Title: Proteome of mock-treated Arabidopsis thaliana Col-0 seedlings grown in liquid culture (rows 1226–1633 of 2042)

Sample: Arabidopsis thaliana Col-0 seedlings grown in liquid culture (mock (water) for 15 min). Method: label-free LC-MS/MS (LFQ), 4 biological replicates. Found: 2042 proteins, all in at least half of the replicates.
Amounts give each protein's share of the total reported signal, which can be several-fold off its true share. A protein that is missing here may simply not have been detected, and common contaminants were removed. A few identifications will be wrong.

symbol	protein_name	abundance (ppm)	seen_in
SCPL48	Serine carboxypeptidase-like 48	59	4/4
PXG3	Probable peroxygenase 3	59	4/4
DJ1A	Protein DJ-1 homolog A	59	4/4
CSP2	Cold shock protein 2	59	4/4
At4g08520	Coatomer subunit zeta-3	59	4/4
DEGP2	Protease Do-like 2, chloroplastic	58	4/4
PRIN2	Protein PLASTID REDOX INSENSITIVE 2, chloroplastic	58	4/4
At1g47710	Serpin-ZX	58	4/4
PATL4	Patellin-4	58	4/4
MTN1	5'-methylthioadenosine nucleosidase	58	4/4
TOM20-2	Mitochondrial import receptor subunit TOM20-2	58	4/4
SPP2	Probable sucrose-phosphatase 2	58	4/4
NSP5	Thiohydroximate-O-sulfate sulfur/sulfate-lyase (nitrile-forming) NSP5	58	4/4
NADP-ME4	NADP-dependent malic enzyme 4, chloroplastic	58	4/4
HEXO1	Beta-hexosaminidase 1	58	4/4
HHL1	Protein HHL1, chloroplastic	58	4/4
UREG	Urease accessory protein G	58	4/4
MAP1B	Methionine aminopeptidase 1B, chloroplastic	57	3/4
HDT2	Histone deacetylase HDT2	57	4/4
MFDX2	Adrenodoxin-like protein 2, mitochondrial	57	4/4
RIBA1	Bifunctional riboflavin biosynthesis protein RIBA 1, chloroplastic	57	4/4
MORF9	Multiple organellar RNA editing factor 9, chloroplastic	57	4/4
CBR1	NADH--cytochrome b5 reductase 1	56	4/4
ALATS	Alanine--tRNA ligase	56	4/4
SMT1	Cycloartenol-C-24-methyltransferase	56	3/4
HCF101	Fe-S cluster assembly factor HCF101, chloroplastic	56	4/4
DRT102	DNA damage-repair/toleration protein DRT102	56	4/4
UEV1C	Ubiquitin-conjugating enzyme E2 variant 1C	56	4/4
APS3	ATP-sulfurylase 3, chloroplastic	56	4/4
OPR3	12-oxophytodienoate reductase 3	56	4/4
PER2/PER1	Peroxidase 2	56	4/4
CAO	Signal recognition particle 43 kDa protein, chloroplastic	55	4/4
At3g58140	Phenylalanine--tRNA ligase, chloroplastic/mitochondrial	55	4/4
BGLU42	Beta-glucosidase 42	55	4/4
TL20.3	Thylakoid lumenal protein TL20.3, chloroplastic	55	4/4
PMD2	Peroxisomal and mitochondrial division factor 2	55	4/4
PAP12	Probable plastid-lipid-associated protein 12, chloroplastic	54	4/4
CLPC2	Chaperone protein ClpC2, chloroplastic	54	4/4
DRP1C	Phragmoplastin DRP1C	54	4/4
RPL35A/RPL35C	Large ribosomal subunit protein uL29z	54	4/4
PDX2	Probable pyridoxal 5'-phosphate synthase subunit PDX2	54	4/4
CRB	12S seed storage protein CRB	54	4/4
COX6B-3	Cytochrome c oxidase subunit 6b-3	54	4/4
UXS4/UXS2	UDP-glucuronic acid decarboxylase 4	54	4/4
TIM13	Mitochondrial import inner membrane translocase subunit TIM13	54	4/4
JAL41	Jacalin-related lectin 41	54	4/4
VDAC4	Mitochondrial outer membrane protein porin 4	54	4/4
CSE	Caffeoylshikimate esterase	54	4/4
At1g74260	Probable phosphoribosylformylglycinamidine synthase, chloroplastic/mitochondrial	54	3/4
FTSZ2-2	Cell division protein FtsZ homolog 2-2, chloroplastic	54	4/4
At1g54220	Dihydrolipoyllysine-residue acetyltransferase component 3 of pyruvate dehydrogenase complex, mitochondrial	53	4/4
RPS23A/RPS23B	Small ribosomal subunit protein uS12z	53	4/4
ALDH10A8	Aminoaldehyde dehydrogenase ALDH10A8, chloroplastic	53	4/4
At4g29670	Thioredoxin-like 2-2, chloroplastic	53	4/4
PYD3	Beta-ureidopropionase	53	4/4
AGD8	Probable ADP-ribosylation factor GTPase-activating protein AGD8	53	4/4
DSK2B	Ubiquitin domain-containing protein DSK2b	53	4/4
BGAL6	Beta-galactosidase 6	52	4/4
GGCT2;3	Gamma-glutamylcyclotransferase 2-3	52	3/4
EIF4B2	Eukaryotic translation initiation factor 4B2	52	4/4
FLU	Protein FLUORESCENT IN BLUE LIGHT, chloroplastic	52	4/4
NAD-ME2	NAD-dependent malic enzyme 2, mitochondrial	52	4/4
SG1	protein SLOW GREEN 1, chloroplastic	52	4/4
PUR2	Phosphoribosylamine--glycine ligase, chloroplastic	52	4/4
PYL1	Abscisic acid receptor PYL1	51	4/4
TATB	Sec-independent protein translocase protein TATB, chloroplastic	51	3/4
PSA3	Photosystem I assembly factor PSA3, chloroplastic	51	4/4
P5CSB	Delta-1-pyrroline-5-carboxylate synthase B	51	3/4
PER42	Peroxidase 42	50	4/4
BXL6	Probable beta-D-xylosidase 6	50	4/4
PFK5	ATP-dependent 6-phosphofructokinase 5, chloroplastic	50	4/4
IMPA2	Importin subunit alpha-2	50	4/4
SCPL8	Serine carboxypeptidase-like 8	50	4/4
CS26	S-sulfo-L-cysteine synthase (O-acetyl-L-serine-dependent), chloroplastic	50	4/4
DIR6	Dirigent protein 6	50	4/4
RPS11A	Small ribosomal subunit protein uS17z	50	4/4
RHIP1	RGS1-HXK1-interacting protein 1	50	4/4
GRF5	14-3-3-like protein GF14 upsilon	50	4/4
IJ	Protein Iojap, chloroplastic	49	4/4
PNP1	Polyribonucleotide nucleotidyltransferase 1, chloroplastic	49	4/4
CML12	Calmodulin-like protein 12	49	3/4
At2g44050	6,7-dimethyl-8-ribityllumazine synthase, chloroplastic	49	4/4
RBSK	Ribokinase	49	4/4
EIF6-2	Eukaryotic translation initiation factor 6-2	49	4/4
RPS3C	Small ribosomal subunit protein uS3x	49	2/4
NTR1	Thioredoxin reductase 1, mitochondrial	48	4/4
EXL4	Protein EXORDIUM-like 4	48	4/4
MPC4	Mitochondrial pyruvate carrier 4	48	4/4
SRP9	Signal recognition particle 9 kDa protein	48	3/4
At4g20830	Berberine bridge enzyme-like 19	48	4/4
At1g60420	Probable nucleoredoxin 1	48	4/4
At5g06060	Tropinone reductase homolog At5g06060	48	4/4
At5g53850	Probable bifunctional methylthioribulose-1-phosphate dehydratase/enolase-phosphatase E1	48	4/4
GAD2	Glutamate decarboxylase 2	48	4/4
MPC1	Mitochondrial pyruvate carrier 1	48	3/4
LGALDH	L-galactose dehydrogenase	47	4/4
At4g13780	Methionine--tRNA ligase, cytoplasmic	47	4/4
VSP1/VSP2	Vegetative storage protein 1	47	4/4
CBBY	CBBY-like protein	47	4/4
IPT9	tRNA dimethylallyltransferase 9	47	3/4
DUT	Deoxyuridine 5'-triphosphate nucleotidohydrolase	47	3/4
STR9	Rhodanese-like domain-containing protein 9, chloroplastic	47	3/4
At3g57050	Cystathionine beta-lyase, chloroplastic	47	4/4
At1g29660	GDSL esterase/lipase At1g29660	47	4/4
BGAL8	Beta-galactosidase 8	47	4/4
PIFI	Protein POST-ILLUMINATION CHLOROPHYLL FLUORESCENCE INCREASE, chloroplastic	47	4/4
UGT74C1	UDP-glycosyltransferase 74C1	47	3/4
At4g30620	Nucleoid-associated protein At4g30620, chloroplastic	47	4/4
At2g43620	Endochitinase At2g43620	46	4/4
IGPS	Indole-3-glycerol phosphate synthase, chloroplastic	46	4/4
MVD1	Diphosphomevalonate decarboxylase MVD1, peroxisomal	46	4/4
ASNAP2	Alpha-soluble NSF attachment protein 2	46	4/4
PFP-ALPHA1	Pyrophosphate--fructose 6-phosphate 1-phosphotransferase subunit alpha 1	46	4/4
RNS1	Ribonuclease 1	46	4/4
MPPalpha2	Probable mitochondrial-processing peptidase subunit alpha-2, chloroplastic/mitochondrial	46	3/4
LTD	Protein LHCP TRANSLOCATION DEFECT	46	3/4
At5g39570	Uncharacterized protein At5g39570	46	4/4
At2g34160	Uncharacterized protein At2g34160	46	4/4
HST	Shikimate O-hydroxycinnamoyltransferase	46	4/4
FLN1	Fructokinase-like 1, chloroplastic	45	4/4
FDC2	Ferredoxin C 2, chloroplastic	45	4/4
VLN2	Villin-2	45	4/4
At5g53140	Probable protein phosphatase 2C 76	45	4/4
FTSH8	ATP-dependent zinc metalloprotease FTSH 8, chloroplastic	45	4/4
ASA1	Anthranilate synthase alpha subunit 1, chloroplastic	45	4/4
MIK2	MDIS1-interacting receptor like kinase 2	45	4/4
ITPK1	Inositol-tetrakisphosphate 1-kinase 1	45	4/4
APS2	ATP sulfurylase 2	45	4/4
TIM8	Mitochondrial import inner membrane translocase subunit TIM8	44	4/4
ACBP4	Acyl-CoA-binding domain-containing protein 4	44	4/4
At2g46140	Desiccation-related protein At2g46140	44	4/4
At5g66470	GTPase ERA-like, chloroplastic	44	4/4
RPL18	Large ribosomal subunit protein uL18c	44	2/4
CPN60B3	Chaperonin 60 subunit beta 3, chloroplastic	44	4/4
At4g18930	Cyclic phosphodiesterase	44	4/4
TOC33	Translocase of chloroplast 33, chloroplastic	44	4/4
NAA15	N-terminal acetyltransferase A complex auxiliary subunit NAA15	44	4/4
LYM2	LysM domain-containing GPI-anchored protein 2	44	3/4
At2g34460	Uncharacterized protein At2g34460, chloroplastic	44	4/4
DVR	Divinyl chlorophyllide a 8-vinyl-reductase, chloroplastic	43	4/4
CRRSP38	Cysteine-rich repeat secretory protein 38	43	3/4
GLP4	Germin-like protein subfamily 2 member 1	43	2/4
GAL1	Galactokinase	43	4/4
rpoA	DNA-directed RNA polymerase subunit alpha	43	4/4
At3g62790	NADH dehydrogenase [ubiquinone] iron-sulfur protein 5-B	43	3/4
FIP1	GEM-like protein 1	43	3/4
RABA1C/RABA1D/RABA1G/…	Ras-related protein RABA1c	42	4/4
PSRP6	Large ribosomal subunit protein cL38	42	4/4
CAT1	Catalase-1	42	4/4
UGT74F2	UDP-glycosyltransferase 74F2	42	4/4
HTR2/HTR4/At5g65350/…	Histone H3.1	42	3/4
At5g66720	Probable protein phosphatase 2C 80	42	4/4
rps7-A	Small ribosomal subunit protein uS7cz/uS7cy	42	3/4
RPL6B/RPL6C	Large ribosomal subunit protein eL6y	42	2/4
PUX1	Plant UBX domain-containing protein 1	42	4/4
RNP1	Heterogeneous nuclear ribonucleoprotein 1	42	3/4
ASP3	Aspartate aminotransferase 3, chloroplastic	42	4/4
GPX8	Probable glutathione peroxidase 8	42	4/4
CGS1	Cystathionine gamma-synthase 1, chloroplastic	42	4/4
At1g07660	Histone H4	42	4/4
UBP12	Ubiquitin C-terminal hydrolase 12	42	4/4
HPR2	Glyoxylate/hydroxypyruvate reductase A HPR2	42	4/4
PSAT2	Phosphoserine aminotransferase 2, chloroplastic	41	4/4
UBC13	Ubiquitin-conjugating enzyme E2 13	41	3/4
ARGAH1	Arginase 1, mitochondrial	41	4/4
APP2	Aminopeptidase P2	41	4/4
RAD52-2	DNA repair RAD52-like protein 2, chloroplastic	41	4/4
QPT	Nicotinate-nucleotide pyrophosphorylase [carboxylating], chloroplastic	41	3/4
CAD1	Probable cinnamyl alcohol dehydrogenase 1	41	3/4
BGAL9	Beta-galactosidase 9	41	4/4
SCPL29	Serine carboxypeptidase-like 29	41	3/4
ASD1	Alpha-L-arabinofuranosidase 1	41	4/4
TIC62	Protein TIC 62, chloroplastic	41	4/4
PSBS	Photosystem II 22 kDa protein, chloroplastic	41	3/4
RABG3F	Ras-related protein RABG3f	41	4/4
At2g17340	Damage-control phosphatase At2g17340	40	4/4
FSD3	Superoxide dismutase [Fe] 3, chloroplastic	40	4/4
GGR	Heterodimeric geranylgeranyl pyrophosphate synthase small subunit, chloroplastic	40	4/4
At1g06690	Uncharacterized oxidoreductase At1g06690, chloroplastic	40	4/4
OVA1	Methionine--tRNA ligase, chloroplastic/mitochondrial	40	4/4
RPL10AB	Large ribosomal subunit protein uL1y	40	2/4
FER3	Ferritin-3, chloroplastic	40	4/4
BCAT5	Branched-chain-amino-acid aminotransferase 5, chloroplastic	40	4/4
ISPD	2-C-methyl-D-erythritol 4-phosphate cytidylyltransferase, chloroplastic	40	3/4
GSTU27	Glutathione S-transferase U27	40	4/4
CRT3	Calreticulin-3	40	4/4
PHB6	Prohibitin-6, mitochondrial	40	2/4
TS2	Threonine synthase 2, chloroplastic	39	4/4
APM1	Aminopeptidase M1	39	3/4
CYSD1	Bifunctional L-3-cyanoalanine synthase/cysteine synthase D1	39	4/4
LSM2	Sm-like protein LSM2	39	3/4
HAC1	Protein HIGH ARSENIC CONTENT 1, mitochondrial	39	4/4
ALY3	THO complex subunit 4C	39	4/4
CAR7	Protein C2-DOMAIN ABA-RELATED 7	39	4/4
PUMP1	Mitochondrial uncoupling protein 1	39	4/4
CSN4	COP9 signalosome complex subunit 4	39	4/4
FIGL1	ATPase family AAA domain-containing protein FIGL1	39	4/4
NMT3	Phosphoethanolamine N-methyltransferase 3	38	3/4
MORF2	Multiple organellar RNA editing factor 2, chloroplastic	38	3/4
VEP1	3-oxo-Delta(4,5)-steroid 5-beta-reductase	38	4/4
ASE2	Amidophosphoribosyltransferase 2, chloroplastic	38	3/4
HSP90-1	Heat shock protein 90-1	38	2/4
RPS25E	Small ribosomal subunit protein eS25w	38	3/4
NAP1;3	Nucleosome assembly protein 1;3	38	3/4
CDKA-1	Cyclin-dependent kinase A-1	38	3/4
EMB86	Alanine--tRNA ligase, chloroplastic/mitochondrial	38	3/4
PPL1	PsbP-like protein 1, chloroplastic	38	4/4
OVA4	Tryptophan--tRNA ligase, chloroplastic/mitochondrial	38	4/4
GSDA	Guanosine deaminase	38	4/4
ADF1	Actin-depolymerizing factor 1	38	3/4
EPSIN2	Clathrin interactor EPSIN 2	38	4/4
GAMMACA3	Gamma carbonic anhydrase 3, mitochondrial	38	3/4
RPS11C	Small ribosomal subunit protein uS17x	38	3/4
JAL9	Jacalin-related lectin 9	37	4/4
UGT89C1	Flavonol 7-O-rhamnosyltransferase	37	4/4
CCD1	Carotenoid 9,10(9',10')-cleavage dioxygenase 1	37	4/4
TIM17-2	Mitochondrial import inner membrane translocase subunit TIM17-2	37	4/4
AHA1	ATPase 1, plasma membrane-type	37	3/4
UBA2C	UBP1-associated protein 2C	37	4/4
PRXIIC/PRXIID	Peroxiredoxin-2C	37	4/4
PIRL9	Plant intracellular Ras-group-related LRR protein 9	37	4/4
At1g07440	Tropinone reductase homolog At1g07440	37	4/4
TOL1	TOM1-like protein 1	36	4/4
PGDH2	D-3-phosphoglycerate dehydrogenase 2, chloroplastic	36	3/4
ERF1-2	Eukaryotic peptide chain release factor subunit 1-2	36	3/4
PTAC14	Protein PLASTID TRANSCRIPTIONALLY ACTIVE 14	36	3/4
CPA	N-carbamoylputrescine amidase	36	4/4
RPL10AA	Large ribosomal subunit protein uL1z	36	3/4
NAD-ME1	NAD-dependent malic enzyme 1, mitochondrial	36	4/4
RPL34B/RPL34A/RPL34C	Large ribosomal subunit protein eL34y	36	3/4
RZ1A	Glycine-rich RNA-binding protein RZ1A	36	4/4
DBP	Remorin	35	3/4
SDR1	(+)-neomenthol dehydrogenase	35	4/4
At5g18800	NADH dehydrogenase [ubiquinone] 1 alpha subcomplex subunit 8-B	35	3/4
UBP1C	Oligouridylate-binding protein 1C	35	4/4
LOG8	Cytokinin riboside 5'-monophosphate phosphoribohydrolase LOG8	35	4/4
At4g14342/At3g23325	Uncharacterized protein At4g14342	35	3/4
At3g45310	Thiol protease aleurain-like	35	4/4
RH37	DEAD-box ATP-dependent RNA helicase 37	35	4/4
PPD5	PsbP domain-containing protein 5, chloroplastic	35	4/4
SHM2	Serine hydroxymethyltransferase 2, mitochondrial	35	4/4
At3g14220	GDSL esterase/lipase At3g14220	34	4/4
At1g08370	mRNA-decapping enzyme-like protein	34	4/4
ALDH5F1	Succinate-semialdehyde dehydrogenase, mitochondrial	34	4/4
ALDH10A9	Aminoaldehyde dehydrogenase ALDH10A9, peroxisomal	34	4/4
At2g24580	Probable sarcosine oxidase	34	4/4
COAD	Phosphopantetheine adenylyltransferase	34	4/4
AMI1	Amidase 1	34	4/4
AGP31	Non-classical arabinogalactan protein 31	34	3/4
CYP74A	Allene oxide synthase, chloroplastic	34	4/4
At1g79010	NADH dehydrogenase [ubiquinone] iron-sulfur protein 8-A, mitochondrial	34	3/4
P4H4	Probable prolyl 4-hydroxylase 4	34	4/4
APK1	Adenylyl-sulfate kinase 1, chloroplastic	34	3/4
PTAC5	Protein disulfide isomerase pTAC5, chloroplastic	34	4/4
APG	GDSL esterase/lipase APG	34	4/4
P2	NADP-dependent alkenal double bond reductase P2	34	4/4
rps8	Small ribosomal subunit protein uS8c	33	3/4
PAB	Protein IN CHLOROPLAST ATPASE BIOGENESIS, chloroplastic	33	4/4
GSTZ1	Glutathione S-transferase Z1	33	4/4
MAP1A	Methionine aminopeptidase 1A	33	4/4
GBSS1	Granule-bound starch synthase 1, chloroplastic/amyloplastic	33	4/4
GRXS17	Monothiol glutaredoxin-S17	33	4/4
CYP28	Peptidyl-prolyl cis-trans isomerase CYP28, chloroplastic	33	4/4
TIM23-2	Mitochondrial import inner membrane translocase subunit TIM23-2	33	3/4
RPL17	Large ribosomal subunit protein bL17c	33	4/4
At2g25830	Probable transcriptional regulatory protein At2g25830	33	4/4
NAD9	NADH dehydrogenase [ubiquinone] iron-sulfur protein 3	33	3/4
DRP1E	Phragmoplastin DRP1E	33	3/4
ALY2	THO complex subunit 4B	33	4/4
FER4	Ferritin-4, chloroplastic	33	4/4
VHA-E3	V-type proton ATPase subunit E3	33	4/4
PME44	Probable pectinesterase/pectinesterase inhibitor 44	33	4/4
At1g14650	Probable splicing factor 3A subunit 1	33	3/4
At1g60990	Putative transferase At1g60990, chloroplastic	32	3/4
IMPL1	Phosphatase IMPL1, chloroplastic	32	4/4
RH50	DEAD-box ATP-dependent RNA helicase 50	32	4/4
ECHIA	Probable enoyl-CoA hydratase 1, peroxisomal	32	4/4
At4g39970	Haloacid dehalogenase-like hydrolase domain-containing protein At4g39970	32	4/4
At1g30630	Coatomer subunit epsilon-1	32	4/4
TAF9	Transcription initiation factor TFIID subunit 9	32	2/4
OSM34	Osmotin-like protein OSM34	32	4/4
SS1	Starch synthase 1, chloroplastic/amyloplastic	32	3/4
OEP37	Outer envelope pore protein 37, chloroplastic	32	4/4
CYP19-2	Peptidyl-prolyl cis-trans isomerase CYP19-2	32	3/4
TIF3K1	Eukaryotic translation initiation factor 3 subunit K	32	4/4
At1g02150	Pentatricopeptide repeat-containing protein At1g02150	32	4/4
AXS1	UDP-D-apiose/UDP-D-xylose synthase 1	31	3/4
MDAR3	Monodehydroascorbate reductase 3	31	4/4
PER8	Peroxidase 8	31	3/4
FOLB2	Dihydroneopterin aldolase 2	31	3/4
TRPA1	Tryptophan synthase alpha chain	31	4/4
ANN4	Annexin D4	31	4/4
APF2	Aspartyl protease family protein 2	31	3/4
AGD5	ADP-ribosylation factor GTPase-activating protein AGD5	31	4/4
GNAT8	GCN5-related N-acetyltransferase 8	31	4/4
RPL13AB	Large ribosomal subunit protein uL13y	31	2/4
At4g27700	Rhodanese-like domain-containing protein 14, chloroplastic	31	2/4
AIM1	Peroxisomal fatty acid beta-oxidation multifunctional protein AIM1	31	3/4
RPL22C	Large ribosomal subunit protein eL22y	31	2/4
PDIL2-2	Protein disulfide-isomerase like 2-2	31	3/4
DRMH1	Dormancy-associated protein homolog 1	31	4/4
PSP	Phosphoserine phosphatase, chloroplastic	31	4/4
ADF10/ADF8	Actin-depolymerizing factor 10	31	3/4
RD19A	Cysteine protease RD19A	31	4/4
GLDP2	Glycine dehydrogenase (decarboxylating) 2, mitochondrial	31	3/4
PPA3	Soluble inorganic pyrophosphatase 3	31	2/4
GFA2	Chaperone protein dnaJ GFA2, mitochondrial	30	4/4
ENDO5	Endonuclease 5	30	3/4
RIBA2	Monofunctional riboflavin biosynthesis protein RIBA 2, chloroplastic	30	4/4
DIR13	Dirigent protein 13	30	3/4
At4g16800	Probable enoyl-CoA hydratase 2, mitochondrial	30	4/4
At4g26910	Dihydrolipoyllysine-residue succinyltransferase component of 2-oxoglutarate dehydrogenase complex 2, mitochondrial	30	3/4
RCCR	Red chlorophyll catabolite reductase, chloroplastic	30	4/4
PAT	Bifunctional aspartate aminotransferase and glutamate/aspartate-prephenate aminotransferase	30	4/4
HISN2	Histidine biosynthesis bifunctional protein hisIE, chloroplastic	30	4/4
PABN1	Polyadenylate-binding protein 1	30	3/4
PDIL1-6	Protein disulfide isomerase-like 1-6	30	4/4
FAD-OXR	Berberine bridge enzyme-like 22	30	4/4
EMB1027	Arginine--tRNA ligase, chloroplastic/mitochondrial	30	4/4
AOC3	Allene oxide cyclase 3, chloroplastic	30	2/4
WHY2	Single-stranded DNA-binding protein WHY2, mitochondrial	30	3/4
PPD2	PsbP domain-containing protein 2, chloroplastic	30	3/4
CLMP1	Protein CLMP1	30	4/4
RPL36B/RPL36A	Large ribosomal subunit protein eL36y	30	3/4
SKP1B	SKP1-like protein 1B	29	4/4
HP30-2	Chloroplastic import inner membrane translocase subunit HP30-2	29	4/4
CATHB2/CATHB1	Cathepsin B-like protease 2	29	3/4
PDX12	Pyridoxal 5'-phosphate synthase-like subunit PDX1.2	29	4/4
At2g43590	Endochitinase At2g43590	29	3/4
CHLH	Magnesium-chelatase subunit ChlH, chloroplastic	29	3/4
At5g42100	Glucan endo-1,3-beta-glucosidase 10	29	4/4
PTAC6	PLASTID TRANSCRIPTIONALLY ACTIVE protein 6, chloroplastic	29	4/4
LIF2	Heterogeneous nuclear ribonucleoprotein Q	29	3/4
AGAL2	Alpha-galactosidase 2	29	4/4
ETFA	Electron transfer flavoprotein subunit alpha, mitochondrial	29	4/4
clpP1	Chloroplastic ATP-dependent Clp protease proteolytic subunit 1	29	3/4
MRF3	MA3 DOMAIN-CONTAINING TRANSLATION REGULATORY FACTOR 3	29	3/4
FYPP1	Phytochrome-associated serine/threonine-protein phosphatase 1	29	4/4
PFD3	Prefoldin subunit 3	29	4/4
ALDH2B7	Aldehyde dehydrogenase family 2 member B7, mitochondrial	29	4/4
CAR10	Protein C2-DOMAIN ABA-RELATED 10	29	3/4
WCRKC1	Thioredoxin-like 3-1, chloroplastic	29	4/4
RABG3A	Ras-related protein RABG3a	28	4/4
ENO3	Cytosolic enolase 3	28	4/4
At2g45640	Histone deacetylase complex subunit SAP18	28	3/4
KDSB	3-deoxy-manno-octulosonate cytidylyltransferase, mitochondrial	28	3/4
OXP1	5-oxoprolinase 1	28	3/4
HTH	Protein HOTHEAD	28	4/4
RH53	DEAD-box ATP-dependent RNA helicase 53, mitochondrial	28	3/4
FLS5	Probable flavonol synthase 5	28	4/4
PEX14	Peroxisomal membrane protein PEX14	28	4/4
EXL2	Protein EXORDIUM-like 2	28	4/4
MPT3	Mitochondrial phosphate carrier protein 3, mitochondrial	28	3/4
GLDH	L-galactono-1,4-lactone dehydrogenase, mitochondrial	28	4/4
MES10	Methylesterase 10	28	4/4
PRS1	Ribose-phosphate pyrophosphokinase 1, chloroplastic	27	4/4
IMPA4	Importin subunit alpha-4	27	4/4
BCE2	Lipoamide acyltransferase component of branched-chain alpha-keto acid dehydrogenase complex, mitochondrial	27	4/4
At2g20490	H/ACA ribonucleoprotein complex subunit 3-like protein	27	2/4
PAP9	Probable plastid-lipid-associated protein 9, chloroplastic	27	4/4
CSP3	Cold shock domain-containing protein 3	27	4/4
PBB2	Proteasome subunit beta type-7-B	27	4/4
PTAC10	Protein PLASTID TRANSCRIPTIONALLY ACTIVE 10	27	4/4
RBCX2	Chaperonin-like RbcX protein 2, chloroplastic	27	4/4
At3g02880	Probable inactive receptor kinase At3g02880	27	4/4
NUDT3	Nudix hydrolase 3	27	4/4
FTRC	Ferredoxin-thioredoxin reductase catalytic chain, chloroplastic	27	3/4
At1g77330	1-aminocyclopropane-1-carboxylate oxidase 5	27	4/4
GSTU26	Glutathione S-transferase U26	27	4/4
FREE1	Protein FREE1	27	4/4
GWD1	Alpha-glucan water dikinase 1, chloroplastic	27	3/4
SAR1A	Small COPII coat GTPase SAR1A	27	4/4
FUC95A	Alpha-L-fucosidase 2	27	4/4
LPA3	Protein LPA3	27	4/4
PRFB1	Peptide chain release factor PrfB1, chloroplastic	27	4/4
AHASS1	Acetolactate synthase small subunit 1, chloroplastic	27	2/4
LSM3B	Sm-like protein LSM3B	26	4/4
UROS	Uroporphyrinogen-III synthase, chloroplastic	26	4/4
TIM22-2	Chloroplastic import inner membrane translocase subunit TIM22-2	26	4/4
ACLB-2	ATP-citrate synthase beta chain protein 2	26	3/4
ALY1	THO complex subunit 4A	26	3/4
SEC13A	Protein transport protein SEC13 homolog A	26	4/4
At5g64460	Phosphoglycerate mutase-like protein 1	26	3/4
SCPL42	Serine carboxypeptidase-like 42	26	3/4
DEGP8	Protease Do-like 8, chloroplastic	26	4/4
FLA18	Fasciclin-like arabinogalactan protein 18	26	3/4
MOS4	Pre-mRNA-splicing factor SPF27 homolog	26	4/4
RBP45A	Polyadenylate-binding protein RBP45A	26	4/4
BGAL10	Beta-galactosidase 10	26	4/4
PPA2	Soluble inorganic pyrophosphatase 2	26	4/4
LIP2	Octanoyltransferase LIP2, mitochondrial	26	3/4
AGT2	Alanine--glyoxylate aminotransferase 2 homolog 1, mitochondrial	26	4/4
LSM1B	Sm-like protein LSM1B	26	4/4
EIF4B1	Eukaryotic translation initiation factor 4B1	26	4/4
MFP2	Peroxisomal fatty acid beta-oxidation multifunctional protein MFP2	26	3/4
MENB	1,4-dihydroxy-2-naphthoyl-CoA synthase, peroxisomal	25	3/4
At5g08530	NADH dehydrogenase [ubiquinone] flavoprotein 1, mitochondrial	25	4/4
PPOX2	Protoporphyrinogen oxidase 2, chloroplastic/mitochondrial	25	4/4
DPE1	4-alpha-glucanotransferase DPE1, chloroplastic/amyloplastic	25	4/4
At5g11770	NADH dehydrogenase [ubiquinone] iron-sulfur protein 7, mitochondrial	25	4/4
OMR1	Threonine dehydratase biosynthetic, chloroplastic	25	4/4
At4g35850	Pentatricopeptide repeat-containing protein At4g35850, mitochondrial	25	4/4
GUN4	Tetrapyrrole-binding protein, chloroplastic	25	3/4
GATA	Glutamyl-tRNA(Gln) amidotransferase subunit A, chloroplastic/mitochondrial	25	3/4
UGT74B1	UDP-glycosyltransferase 74B1	25	4/4
ndhM	NAD(P)H-quinone oxidoreductase subunit M, chloroplastic	25	4/4
BGLU25	Probable inactive beta-glucosidase 25	25	4/4
KAT5	3-ketoacyl-CoA thiolase 5, peroxisomal	25	4/4